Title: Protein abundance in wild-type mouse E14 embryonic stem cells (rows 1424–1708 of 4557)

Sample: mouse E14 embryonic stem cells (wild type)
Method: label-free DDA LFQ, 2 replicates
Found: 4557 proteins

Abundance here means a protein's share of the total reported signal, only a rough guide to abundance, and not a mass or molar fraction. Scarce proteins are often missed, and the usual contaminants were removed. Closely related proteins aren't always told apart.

1424. Tbl3 – Transducin beta-like protein 3 [Q8C4J7]; 62 ppm
1425. Mtpn – Myotrophin [P62774]; 62 ppm
1426. Kdm1a – Lysine-specific histone demethylase 1A [A3KG93]; 62 ppm
1427. Mcts1 – Malignant T-cell-amplified sequence 1 [Q9DB27]; 62 ppm
1428. Tubb3 – Tubulin beta-3 chain [Q9ERD7]; 62 ppm
1429. Wdtc1 – WD and tetratricopeptide repeats protein 1 [Q80ZK9]; 62 ppm
1430. Iars2 – Isoleucine--tRNA ligase, mitochondrial [Q8BIJ6]; 62 ppm
1431. Sfxn1 – Sideroflexin-1 [Q99JR1]; 62 ppm
1432. Emd – Emerin [O08579]; 62 ppm
1433. Cyfip1 – Cytoplasmic FMR1-interacting protein 1 [Q7TMB8]; 62 ppm
1434. Polr1a – DNA-directed RNA polymerase I subunit RPA1 [O35134]; 62 ppm
1435. Slc2a3 – Solute carrier family 2, facilitated glucose transporter member 3 [P32037]; 62 ppm
1436. Crmp1 – Dihydropyrimidinase-related protein 1 [Q6P1J1]; 62 ppm
1437. Mtdh – Protein LYRIC [Q80WJ7]; 62 ppm
1438. Actr3 – Actin-related protein 3 [Q99JY9]; 61 ppm
1439. Dap3 – 28S ribosomal protein S29, mitochondrial [G3X9M0]; 61 ppm
1440. Utf1 – Undifferentiated embryonic cell transcription factor 1 [Q6J1H4]; 61 ppm
1441. Dnajc21 – DnaJ homolog subfamily C member 21 [E9Q8D0]; 61 ppm
1442. Atad1 – Outer mitochondrial transmembrane helix translocase [Q9D5T0]; 61 ppm
1443. Rfc5 – Replication factor C subunit 5 [Q9D0F6]; 61 ppm
1444. Tbl1x – F-box-like/WD repeat-containing protein TBL1X [Q9QXE7]; 61 ppm
1445. Cdc73 – Parafibromin [Q8JZM7]; 61 ppm
1446. Atp6v1g1 – V-type proton ATPase subunit G 1 [Q9CR51]; 60 ppm
1447. Ppih – Peptidyl-prolyl cis-trans isomerase H [Q9D868]; 60 ppm
1448. Srsf4 – Serine/arginine-rich splicing factor 4 [Q542V3]; 60 ppm
1449. Snrpc – U1 small nuclear ribonucleoprotein C [Q62241]; 60 ppm
1450. Cltb – Clathrin light chain B [Q6IRU5]; 60 ppm
1451. Kif20a – Kinesin-like protein KIF20A [P97329]; 60 ppm
1452. Usp48 – Ubiquitin carboxyl-terminal hydrolase 48 [Q3V0C5]; 60 ppm
1453. Ptcd3 – Small ribosomal subunit protein mS39 [Q14C51]; 60 ppm
1454. Sec23ip – SEC23-interacting protein [G3X928]; 60 ppm
1455. Mrps23 – Small ribosomal subunit protein mS23 [Q8VE22]; 59 ppm
1456. Arpc4 – Actin-related protein 2/3 complex subunit 4 [P59999]; 59 ppm
1457. Rrm2 – Ribonucleoside-diphosphate reductase subunit M2 [P11157]; 59 ppm
1458. Pus7 – Pseudouridylate synthase 7 homolog [Q91VU7]; 59 ppm
1459. Afg3l2 – Mitochondrial inner membrane m-AAA protease component AFG3L2 [Q8JZQ2]; 59 ppm
1460. Ubfd1 – Ubiquitin domain-containing protein UBFD1 [Q78JW9]; 59 ppm
1461. Kdm3a – Lysine-specific demethylase 3A [Q6PCM1]; 59 ppm
1462. Rae1 – mRNA export factor [Q8C570]; 59 ppm
1463. Polr2c – DNA-directed RNA polymerase II subunit RPB3 [P97760]; 59 ppm
1464. Pbrm1 – Protein polybromo-1 [E9Q7L3]; 59 ppm
1465. Atp5mj – ATP synthase F(0) complex subunit j, mitochondrial [P56379]; 59 ppm
1466. Dhx29 – ATP-dependent RNA helicase DHX29 [Q6PGC1]; 59 ppm
1467. Nub1 – NEDD8 ultimate buster 1 [A0A0G2JGQ4]; 59 ppm
1468. Fmr1 – Fragile X mental retardation protein 1 homolog [D3Z6U8]; 58 ppm
1469. Nup85 – Nuclear pore complex protein Nup85 [Q8R480]; 58 ppm
1470. Cdk2 – Cyclin-dependent kinase 2 [P97377]; 58 ppm
1471. Smarcb1 – SWI/SNF-related matrix-associated actin-dependent regulator of chromatin subfamily B member 1 [Q9Z0H3]; 58 ppm
1472. Arhgap1 – Rho GTPase-activating protein 1 [Q5FWK3]; 58 ppm
1473. Macroh2a2 – Core histone macro-H2A.2 [Q8CCK0]; 58 ppm
1474. Rad23a – UV excision repair protein RAD23 homolog A [Q3TN85]; 58 ppm
1475. Hmga1 – High mobility group protein HMG-I/HMG-Y [Q3TE85]; 58 ppm
1476. Pno1 – RNA-binding protein PNO1 [Q9CPS7]; 58 ppm
1477. Kif2a – Kinesin-like protein [E0CZ72]; 58 ppm
1478. Hadh – Hydroxyacyl-coenzyme A dehydrogenase, mitochondrial [Q61425]; 58 ppm
1479. Cstf3 – Cleavage stimulation factor subunit 3 [Q99LI7]; 58 ppm
1480. Prpf31 – U4/U6 small nuclear ribonucleoprotein Prp31 [Q8CCF0]; 57 ppm
1481. Kgd4 – Alpha-ketoglutarate dehydrogenase component 4 [Q9CQX8]; 57 ppm
1482. Ap2m1 – AP-2 complex subunit mu [Q3TWV4]; 57 ppm
1483. Lactb2 – Endoribonuclease LACTB2 [Q99KR3]; 57 ppm
1484. Txndc9 – Thioredoxin domain-containing protein 9 [A0A0A6YWP9]; 57 ppm
1485. Sephs1 – Selenide, water dikinase 1 [Q8BH69]; 57 ppm
1486. Cdca8 – Borealin [Q8BHX3]; 57 ppm
1487. Sympk – Symplekin [Q80X82]; 57 ppm
1488. Rsu1 – Ras suppressor protein 1 [Q9D031]; 57 ppm
1489. Gatad2b – Transcriptional repressor p66-beta [Q8VHR5]; 57 ppm
1490. Dnajc13 – DnaJ heat shock protein family (Hsp40) member C13 [G3X922]; 56 ppm
1491. Psph – Phosphoserine phosphatase [Q99LS3]; 56 ppm
1492. Pdcl3 – Phosducin-like protein 3 [Q8BVF2]; 56 ppm
1493. Nacc1 – Nucleus accumbens-associated protein 1 [Q7TSZ8]; 56 ppm
1494. Snap23 – Synaptosomal-associated protein [Q9D3L3]; 56 ppm
1495. Cox6a1 – Cytochrome c oxidase subunit 6A, mitochondrial [Q9DCW5]; 56 ppm
1496. Csrp2 – Cysteine and glycine-rich protein 2 [P97314]; 56 ppm
1497. Eif4a2 – Eukaryotic initiation factor 4A-II [P10630]; 55 ppm
1498. Mvp – Major vault protein [Q9EQK5]; 55 ppm
1499. Wdr18 – WD repeat-containing protein 18 [Q4VBE8]; 55 ppm
1500. Lamb1 – Laminin subunit beta-1 [E9QN70]; 55 ppm
1501. Dctn1 – Dynactin subunit 1 [E9Q586]; 55 ppm
1502. Ftl1 – Ferritin [Q9CPX4]; 55 ppm
1503. Hmgn5 – High mobility group nucleosome-binding domain-containing protein 5 [Q9JL35]; 55 ppm
1504. Ap3b1 – AP-3 complex subunit beta-1 [Q9Z1T1]; 55 ppm
1505. Ddx20 – Probable ATP-dependent RNA helicase DDX20 [Q9JJY4]; 55 ppm
1506. Gclm – Glutamate--cysteine ligase regulatory subunit [O09172]; 55 ppm
1507. Stat3 – Signal transducer and activator of transcription 3 [P42227]; 55 ppm
1508. Nfu1 – NFU1 iron-sulfur cluster scaffold homolog, mitochondrial [Q9QZ23]; 55 ppm
1509. Far1 – Fatty acyl-CoA reductase 1 [Q922J9]; 55 ppm
1510. Cnot3 – CCR4-NOT transcription complex subunit 3 [Q8K0V4]; 55 ppm
1511. Txlng – Gamma-taxilin [Q8BHN1]; 55 ppm
1512. Phax – Phosphorylated adapter RNA export protein [Q9JJT9]; 55 ppm
1513. Ddt – D-dopachrome decarboxylase [O35215]; 55 ppm
1514. Plcg2 – 1-phosphatidylinositol 4,5-bisphosphate phosphodiesterase gamma-2 [Q8CIH5]; 55 ppm
1515. Tfg – TFG protein [Q9Z1A1]; 55 ppm
1516. Chek1 – Serine/threonine-protein kinase Chk1 [O35280]; 55 ppm
1517. Nol7 – U3 small nucleolar RNA-associated protein NOL7 [Q9D7Z3]; 54 ppm
1518. Esd – S-formylglutathione hydrolase [H3BJP2]; 54 ppm
1519. Hsd17b12 – Very-long-chain 3-oxoacyl-CoA reductase [O70503]; 54 ppm
1520. Pola1 – DNA polymerase alpha catalytic subunit [P33609]; 54 ppm
1521. Dnaaf10 – Dynein axonemal assembly factor 10 [Q8BGF3]; 54 ppm
1522. Psmd5 – 26S proteasome non-ATPase regulatory subunit 5 [Q8BJY1]; 54 ppm
1523. Gtpbp1 – GTP-binding protein 1 [O08582]; 54 ppm
1524. Rpl36 – Large ribosomal subunit protein eL36 [P47964]; 54 ppm
1525. Adi1 – Acireductone dioxygenase [Q99JT9]; 54 ppm
1526. 1700037H04Rik – UPF0687 protein C20orf27 homolog [F8WIU1]; 54 ppm
1527. Ecpas – Proteasome adapter and scaffold protein ECM29 [Q6PDI5]; 54 ppm
1528. Lin7c – Protein lin-7 homolog C [O88952]; 54 ppm
1529. Nol8 – Nucleolar protein 8 [E9QKD1]; 54 ppm
1530. Wapal – Wings apart-like protein homolog [B7ZP47]; 53 ppm
1531. Mrps22 – Small ribosomal subunit protein mS22 [Q9CXW2]; 53 ppm
1532. Ankle2 – Ankyrin repeat and LEM domain-containing protein 2 [Q6P1H6]; 53 ppm
1533. Prune1 – Exopolyphosphatase PRUNE1 [Q8BIW1]; 53 ppm
1534. Rala – Ras-related protein Ral-A [P63321]; 53 ppm
1535. Ptrh2 – Peptidyl-tRNA hydrolase 2, mitochondrial [Q8R2Y8]; 53 ppm
1536. 0610010K14Rik – Chromatin complexes subunit BAP18 [D3Z687]; 53 ppm
1537. Tsfm – Elongation factor Ts, mitochondrial [Q9CZR8]; 53 ppm
1538. Gigyf2 – PERQ amino acid-rich with GYF domain-containing protein 2 [G3UYG6]; 53 ppm
1539. Acadl – Long-chain specific acyl-CoA dehydrogenase, mitochondrial [A0A0R4J083]; 53 ppm
1540. Cab39 – Calcium-binding protein 39 [Q06138]; 53 ppm
1541. Atxn2 – Ataxin-2 [E9QM77]; 53 ppm
1542. Slirp – SRA stem-loop-interacting RNA-binding protein, mitochondrial [Q9D8T7]; 53 ppm
1543. Hdac2 – Histone deacetylase 2 [P70288]; 53 ppm
1544. Tiprl – TIP41-like protein [Q8BH58]; 52 ppm
1545. Uba3 – NEDD8-activating enzyme E1 catalytic subunit [Q8C878]; 52 ppm
1546. Dctpp1 – dCTP pyrophosphatase 1 [Q9QY93]; 52 ppm
1547. Rpap3 – RNA polymerase II-associated protein 3 [Q9D706]; 52 ppm
1548. Nudcd1 – NudC domain-containing protein 1 [A0A2K6EDK3]; 52 ppm
1549. Fkbp5 – Peptidyl-prolyl cis-trans isomerase FKBP5 [Q64378]; 52 ppm
1550. Mrpl40 – 39S ribosomal protein L40, mitochondrial [D3Z7C0]; 52 ppm
1551. Glipr2 – Golgi-associated plant pathogenesis-related protein 1 [Q9CYL5]; 52 ppm
1552. Mfap1b – Microfibrillar-associated protein 1B [C0HKD9]; 52 ppm
1553. Emb – Embigin [P21995]; 52 ppm
1554. Srsf9 – Serine/arginine-rich splicing factor 9 [Q9D0B0]; 51 ppm
1555. Pdxk – Pyridoxal kinase [Q8K183]; 51 ppm
1556. Prdx5 – Peroxiredoxin-5, mitochondrial [P99029]; 51 ppm
1557. Exosc5 – Exosome complex component RRP46 [Q9CRA8]; 51 ppm
1558. Heatr3 – HEAT repeat-containing protein 3 [Q8BQM4]; 51 ppm
1559. Pcnp – PEST proteolytic signal-containing nuclear protein [Q6P8I4]; 51 ppm
1560. Eml4 – Echinoderm microtubule-associated protein-like 4 [A0A0R4J0H0]; 51 ppm
1561. Vasp – Vasodilator-stimulated phosphoprotein [P70460]; 51 ppm
1562. Atp6v1c1 – V-type proton ATPase subunit C 1 [Q9Z1G3]; 51 ppm
1563. Npm3 – Nucleoplasmin-3 [Q9CPP0]; 51 ppm
1564. Nup88 – Nuclear pore complex protein Nup88 [Q8CEC0]; 51 ppm
1565. Mrps10 – 28S ribosomal protein S10, mitochondrial [E9QJS0]; 51 ppm
1566. Metap2 – Methionine aminopeptidase 2 [Q3UI33]; 51 ppm
1567. Ppp2r5d – Serine/threonine-protein phosphatase 2A 56 kDa regulatory subunit gamma isoform [Q91V89]; 51 ppm
1568. Lamtor3 – Ragulator complex protein LAMTOR3 [O88653]; 51 ppm
1569. Kri1 – Protein KRI1 homolog [F6WIU1]; 51 ppm
1570. Cnn2 – Calponin-2 [Q08093]; 51 ppm
1571. Naf1 – H/ACA ribonucleoprotein complex non-core subunit NAF1 [E9QJT2]; 51 ppm
1572. Capg – Macrophage-capping protein [Q99LB4]; 51 ppm
1573. Gm28036 – RNA-binding protein 12 [F6YJB6]; 51 ppm
1574. Polr2m – Polymerase (RNA) II (DNA directed) polypeptide M [A0A3B2WBC6]; 50 ppm
1575. Timm50 – Mitochondrial import inner membrane translocase subunit TIM50 [Q9D880]; 50 ppm
1576. Utp11 – Probable U3 small nucleolar RNA-associated protein 11 [Q9CZJ1]; 50 ppm
1577. Scp2 – Sterol carrier protein 2 [P32020]; 50 ppm
1578. Dhx38 – Pre-mRNA-splicing factor ATP-dependent RNA helicase PRP16 [Q80X98]; 50 ppm
1579. Rtf1 – RNA polymerase-associated protein RTF1 homolog [A2AQ19]; 50 ppm
1580. Ppil1 – Peptidyl-prolyl cis-trans isomerase-like 1 [Q9D0W5]; 50 ppm
1581. Csnk2a2 – Casein kinase II subunit alpha' [O54833]; 50 ppm
1582. Spata5 – Spermatogenesis-associated protein 5 [A0A0A0MQ80]; 50 ppm
1583. Gga3 – ADP-ribosylation factor-binding protein GGA3 [A2A9W7]; 50 ppm
1584. Bpnt1 – 3(2),5-bisphosphate nucleotidase 1 [A0A1B0GRV0]; 50 ppm
1585. Noc2l – Nucleolar complex protein 2 homolog [Q9WV70]; 50 ppm
1586. Hirip3 – HIRA-interacting protein 3 [Q8BLH7]; 49 ppm
1587. Lima1 – LIM domain and actin-binding protein 1 [Q9ERG0]; 49 ppm
1588. Ppp1cb – Serine/threonine-protein phosphatase PP1-beta catalytic subunit [P62141]; 49 ppm
1589. Cox7c – Cytochrome c oxidase subunit 7C, mitochondrial [P17665]; 49 ppm
1590. Trim33 – E3 ubiquitin-protein ligase TRIM33 [Q99PP7]; 49 ppm
1591. Pacsin2 – Protein kinase C and casein kinase substrate in neurons protein 2 [Q9WVE8]; 49 ppm
1592. Ctdp1 – RNA polymerase II subunit A C-terminal domain phosphatase [Q7TSG2]; 49 ppm
1593. Pdlim5 – PDZ and LIM domain protein 5 [Q8CI51]; 49 ppm
1594. Adrm1 – Proteasomal ubiquitin receptor ADRM1 [Q9JKV1]; 49 ppm
1595. Igf2bp2 – Insulin-like growth factor 2 mRNA-binding protein 2 [Q5SF07]; 49 ppm
1596. Hmgn1 – Non-histone chromosomal protein HMG-14 [P18608]; 49 ppm
1597. Fip1l1 – Pre-mRNA 3'-end-processing factor FIP1 [Q9D824]; 49 ppm
1598. Rab18 – Ras-related protein Rab-18 [A0A3Q4EI12]; 49 ppm
1599. Ckap2 – Cytoskeleton-associated protein 2 [Q3V1H1]; 49 ppm
1600. Nup43 – Nucleoporin Nup43 [P59235]; 49 ppm
1601. Exosc2 – Exosome complex component RRP4 [Q8VBV3]; 49 ppm
1602. Ube2o – (E3-independent) E2 ubiquitin-conjugating enzyme UBE2O [Q6ZPJ3]; 49 ppm
1603. Lire1 – LINE-1 retrotransposable element ORF1 protein [P11260]; 49 ppm
1604. Dst – Dystonin [Q91ZU6]; 49 ppm
1605. Atp6v1e1 – V-type proton ATPase subunit E 1 [P50518]; 49 ppm
1606. Arpc5 – Actin-related protein 2/3 complex subunit 5 [Q9CPW4]; 49 ppm
1607. Rtn3 – Reticulon-3 [Q9ES97]; 48 ppm
1608. Adnp – Activity-dependent neuroprotector homeobox protein [Q9Z103]; 48 ppm
1609. Stxbp1 – Syntaxin-binding protein 1 [O08599]; 48 ppm
1610. Wbp11 – WW domain-binding protein 11 [Q923D5]; 48 ppm
1611. Zwint – Outer kinetochore KNL1 complex subunit ZWINT [Q9CQU5]; 48 ppm
1612. Ppan – Suppressor of SWI4 1 homolog [Q91YU8]; 48 ppm
1613. Pir – Pirin [A2AIH8]; 48 ppm
1614. Phf3 – PHD finger protein 3 [B2RQG2]; 48 ppm
1615. Acad9 – Complex I assembly factor ACAD9, mitochondrial [Q8JZN5]; 48 ppm
1616. Ltn1 – E3 ubiquitin-protein ligase listerin [Q6A009]; 48 ppm
1617. Tma16 – Translation machinery-associated protein 16 [Q9CR02]; 48 ppm
1618. Jmjd1c – Probable JmjC domain-containing histone demethylation protein 2C [A0A0A0MQ98]; 48 ppm
1619. Gins2 – DNA replication complex GINS protein PSF2 [Q9D600]; 48 ppm
1620. Mga – MAX gene-associated protein [H7BX50]; 48 ppm
1621. Srpra – Signal recognition particle receptor subunit alpha [Q9DBG7]; 48 ppm
1622. Qki – KH domain-containing RNA-binding protein QKI [Q9QYS9]; 48 ppm
1623. Cope – Coatomer subunit epsilon [O89079]; 48 ppm
1624. Capns1 – Calpain small subunit 1 [O88456]; 48 ppm
1625. Eri1 – 3-5 exoribonuclease 1 [A0A0R4J0C8]; 47 ppm
1626. Tsta3 – GDP-L-fucose synthase [A0A2R8W6P6]; 47 ppm
1627. Igbp1 – Immunoglobulin-binding protein 1 [Q61249]; 47 ppm
1628. Cops6 – COP9 signalosome complex subunit 6 [O88545]; 47 ppm
1629. Grsf1 – G-rich sequence factor 1 [E9Q179]; 47 ppm
1630. Gpt2 – Alanine aminotransferase 2 [Q8BGT5]; 47 ppm
1631. Sh3gl1 – Endophilin-A2 [Q62419]; 47 ppm
1632. Klhdc4 – Kelch domain-containing protein 4 [Q921I2]; 47 ppm
1633. Mrps9 – Small ribosomal subunit protein uS9m [Q9D7N3]; 47 ppm
1634. Cox7b – Cytochrome c oxidase subunit 7B, mitochondrial [P56393]; 47 ppm
1635. Hist2h2aa1 – Histone H2A type 2-A [Q6GSS7]; 47 ppm
1636. Strn3 – Striatin-3 [B2RQS1]; 47 ppm
1637. Nop53 – Ribosome biogenesis protein NOP53 [Q8BK35]; 47 ppm
1638. Ppp4c – Serine/threonine-protein phosphatase 4 catalytic subunit [P97470]; 47 ppm
1639. Cwf19l2 – CWF19-like protein 2 [Q8BG79]; 47 ppm
1640. Dnajc11 – DnaJ homolog subfamily C member 11 [Q5U458]; 47 ppm
1641. Hook1 – Protein Hook homolog 1 [Q8BIL5]; 47 ppm
1642. Pcmt1 – Protein-L-isoaspartate O-methyltransferase [F7D432]; 47 ppm
1643. Fam136a – Protein FAM136A [Q9CR98]; 46 ppm
1644. Tigar – Fructose-2,6-bisphosphatase TIGAR [Q8BZA9]; 46 ppm
1645. Zmym2 – Zinc finger MYM-type protein 2 [Q9CU65]; 46 ppm
1646. Otud6b – Deubiquitinase OTUD6B [Q8K2H2]; 46 ppm
1647. Gid8 – Glucose-induced degradation protein 8 homolog [Q9D7M1]; 46 ppm
1648. Srp9 – Signal recognition particle 9 kDa protein [P49962]; 46 ppm
1649. Sgpl1 – Sphingosine-1-phosphate lyase 1 [Q8R0X7]; 46 ppm
1650. Pwp2 – Periodic tryptophan protein 2 homolog [Q8BU03]; 46 ppm
1651. Mettl16 – Methyltransferase-like protein [Q5SW15]; 46 ppm
1652. Atp5mk – ATP synthase F(0) complex subunit k, mitochondrial [Q78IK2]; 46 ppm
1653. Fam162a – Protein FAM162A [Q9D6U8]; 46 ppm
1654. Anxa5 – Annexin A5 [P48036]; 46 ppm
1655. Dynlt1 – Dynein light chain Tctex-type 1 [P51807]; 46 ppm
1656. Dnaja4 – DnaJ homolog subfamily A member 4 [Q9JMC3]; 46 ppm
1657. Nemf – Ribosome quality control complex subunit NEMF [Q8CCP0]; 46 ppm
1658. Dhx30 – Putative ATP-dependent RNA helicase DHX30 [A0A0G2JGL8]; 46 ppm
1659. Rbm10 – RNA-binding protein 10 [Q99KG3]; 46 ppm
1660. Arf4 – ADP-ribosylation factor 4 [P61750]; 46 ppm
1661. Grhpr – Glyoxylate reductase/hydroxypyruvate reductase [Q91Z53]; 46 ppm
1662. Oxct1 – Succinyl-CoA:3-ketoacid coenzyme A transferase 1, mitochondrial [Q9D0K2]; 46 ppm
1663. Pin1 – Peptidyl-prolyl cis-trans isomerase NIMA-interacting 1 [Q9QUR7]; 46 ppm
1664. Ptk7 – Inactive tyrosine-protein kinase 7 [Q8BKG3]; 46 ppm
1665. Llph – Protein LLP homolog [Q9D945]; 46 ppm
1666. Aco1 – Cytoplasmic aconitate hydratase [P28271]; 45 ppm
1667. Dnajc9 – DnaJ homolog subfamily C member 9 [Q91WN1]; 45 ppm
1668. Tbc1d15 – TBC1 domain family member 15 [Q9CXF4]; 45 ppm
1669. Xpo7 – Exportin-7 [E9PUW7]; 45 ppm
1670. Rab5a – Ras-related protein Rab-5A [Q9CQD1]; 45 ppm
1671. Mlec – Malectin [Q6ZQI3]; 45 ppm
1672. Fkbp10 – Peptidyl-prolyl cis-trans isomerase FKBP10 [Q61576]; 45 ppm
1673. Golgb1 – Golgin B1 [E9QAH1]; 45 ppm
1674. Kif20b – Kinesin-like protein KIF20B [Q80WE4]; 45 ppm
1675. Srp14 – Signal recognition particle 14 kDa protein [P16254]; 45 ppm
1676. Ndufa10 – NADH dehydrogenase [ubiquinone] 1 alpha subcomplex subunit 10, mitochondrial [Q99LC3]; 45 ppm
1677. Myo1c – Unconventional myosin-Ic [Q9WTI7]; 45 ppm
1678. Rprd1b – Regulation of nuclear pre-mRNA domain-containing protein 1B [A0A0R4J195]; 45 ppm
1679. Dlg1 – Disks large homolog 1 [Q811D0]; 45 ppm
1680. Ssr1 – Translocon-associated protein subunit alpha [Q9CY50]; 45 ppm
1681. Rps29 – Small ribosomal subunit protein uS14 [P62274]; 45 ppm
1682. Fnta – Protein farnesyltransferase/geranylgeranyltransferase type-1 subunit alpha [Q61239]; 44 ppm
1683. Ina – Alpha-internexin [P46660]; 44 ppm
1684. Nfyc – Nuclear transcription factor Y subunit gamma [P70353]; 44 ppm
1685. Mta3 – Metastasis-associated protein MTA3 [Q3U3A7]; 44 ppm
1686. Tasor – Protein TASOR [Q69ZR9]; 44 ppm
1687. Nt5c – 5'(3')-deoxyribonucleotidase, cytosolic type [Q9JM14]; 44 ppm
1688. Dusp9 – Dual specificity protein phosphatase [Q7TNL7]; 44 ppm
1689. Lamp1 – Lysosome-associated membrane glycoprotein 1 [P11438]; 44 ppm
1690. Cbr3 – Carbonyl reductase [NADPH] 3 [Q8K354]; 44 ppm
1691. Kdm4c – Lysine-specific demethylase 4C [Q8VCD7]; 44 ppm
1692. Ero1a – ERO1-like protein alpha [Q8R180]; 44 ppm
1693. Ak1 – Adenylate kinase isoenzyme 1 [Q9R0Y5]; 44 ppm
1694. Tmod3 – Tropomodulin-3 [Q9JHJ0]; 44 ppm
1695. Aim2 – Interferon-inducible protein AIM2 [Q91VJ1]; 44 ppm
1696. Abracl – Costars family protein ABRACL [Q4KML4]; 44 ppm
1697. Erc1 – ELKS/Rab6-interacting/CAST family member 1 [V9GXF0]; 44 ppm
1698. Cmss1 – Protein CMSS1 [Q9CZT6]; 44 ppm
1699. Aqr – Intron-binding protein aquarius [A2AQA7]; 44 ppm
1700. Epcam – Epithelial cell adhesion molecule [Q99JW5]; 44 ppm
1701. Bag6 – Large proline-rich protein BAG6 [Q3UF95]; 44 ppm
1702. Galk1 – Galactokinase [Q9R0N0]; 44 ppm
1703. Mrps25 – Small ribosomal subunit protein mS25 [Q9D125]; 43 ppm
1704. Pspc1 – Paraspeckle component 1 [Q8R326]; 43 ppm
1705. Nup58 – Nucleoporin p58/p45 [Q8R332]; 43 ppm
1706. Ddost – Dolichyl-diphosphooligosaccharide--protein glycosyltransferase 48 kDa subunit [O54734]; 43 ppm
1707. Wbscr22 – Probable 18S rRNA (guanine-N(7))-methyltransferase [Q9DCT4]; 43 ppm
1708. Ddah1 – N(G),N(G)-dimethylarginine dimethylaminohydrolase 1 [Q9CWS0]; 43 ppm